Serum small molecules in fasted diabetic versus fasted healthy dogs, positive-mode LC-MS

Serum from fasted pet dogs with naturally occurring diabetes was compared with serum from fasted, breed-matched healthy dogs. Canine diabetes involves insulin deficiency and hyperglycaemia, and affected dogs may be on insulin or other treatment.

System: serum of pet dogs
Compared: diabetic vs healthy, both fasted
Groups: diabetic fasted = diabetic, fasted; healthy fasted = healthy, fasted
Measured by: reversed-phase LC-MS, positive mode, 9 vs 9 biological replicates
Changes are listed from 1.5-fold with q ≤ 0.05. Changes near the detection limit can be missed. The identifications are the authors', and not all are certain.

Of 148 compounds compared, 17 were higher and 11 lower in “diabetic fasted” than in “healthy fasted”.

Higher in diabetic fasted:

| name | fold | same direction in |
| --- | --- | --- |
| Creatine | 3.5× | 9/9 |
| 5-Hydroxymethylfurfural | 2.7× | 9/9 |
| Lactic acid | 2.4× | 9/9 |
| Hexose | 2.4× | 9/9 |
| Glucosamine or Mannosamine | 2.4× | 9/9 |
| Hexitol | 2.3× | 9/9 |
| GABA or 2-Aminoisobutyric acid or 3-Aminoisobutyric acid | 2.3× | 9/9 |
| N-alpha-Acetyllysine | 2.2× | 9/9 |
| Glycerophosphocholine | 2.2× | 7/9 |
| Isobutyrylcarnitine or Butyrylcarnitine | 2× | 9/9 |
| CAR 3:0 | 1.9× | 9/9 |
| N-Methylaspartic acid or O-Acetylserine or Glutamic acid | 1.8× | 9/9 |
| CAR 8:0 | 1.8× | 8/9 |
| Isoleucine | 1.7× | 9/9 |
| Taurine | 1.6× | 8/9 |
| Uridine | 1.6× | 8/9 |
| Pentose | 1.5× | 9/9 |

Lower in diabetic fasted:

| compound | fold | same direction in |
| --- | --- | --- |
| 6-Deoxyhexose | 12× | 9/9 |
| UMP | 3.9× | 7/8 |
| Imidazoleacetic acid | 2.2× | 9/9 |
| 4-Hydroxybenzoic acid | 2× | 9/9 |
| Allantoin | 1.9× | 8/9 |
| Kynurenine | 1.9× | 9/9 |
| Urocanic acid | 1.8× | 9/9 |
| Pyridoxal | 1.8× | 8/9 |
| 5-Methylcytosine | 1.7× | 8/9 |
| Anthranilic acid | 1.6× | 9/9 |
| N-Acetylaspartic acid | 1.5× | 9/9 |

Hexose and glucose-derived products such as hexitol and 5-hydroxymethylfurfural are higher in diabetic serum, along with creatine, lactic acid, short- and medium-chain acylcarnitines (CAR 3:0, isobutyryl or butyrylcarnitine, CAR 8:0) and isoleucine. The strongest decrease, in the feature annotated as 6-deoxyhexose, is consistent with 1,5-anhydroglucitol, which has the same formula and falls with glucosuria. Medication in the diabetic dogs could contribute to some differences.